== Targeted amino acids, lactate and glucose in autologous whole-blood perfusate before pig kidney normothermic perfusion ==

Pig kidneys are kept warm and working outside the body by pumping the animal's own blood through them. This is being developed as a way to preserve donor kidneys and to judge their function before transplant. This sample is the blood-based perfusate from the control group, taken before the kidney was connected to the circuit. Control kidneys were flushed with cold IGL-1 preservation solution and reperfused straight away.

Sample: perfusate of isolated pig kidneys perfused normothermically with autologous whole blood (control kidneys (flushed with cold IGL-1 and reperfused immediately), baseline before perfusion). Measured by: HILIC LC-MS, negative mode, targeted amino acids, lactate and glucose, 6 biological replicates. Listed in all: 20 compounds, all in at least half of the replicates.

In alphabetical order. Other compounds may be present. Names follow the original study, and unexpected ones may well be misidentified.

Alanine
Arginine
Asparagine
Citrulline
Glucose
Glutamic acid
Glutamine
Glycine
Lactic acid
Leucine or Isoleucine
Lysine
Methionine
Ornithine
Phenylalanine
Proline
Serine
Threonine
Tryptophan
Tyrosine
Valine

The panel is targeted. It covers common amino acids, the urea-cycle intermediates ornithine and citrulline, and lactate and glucose, so the list shows what was measured rather than everything present. Leucine and isoleucine are not told apart.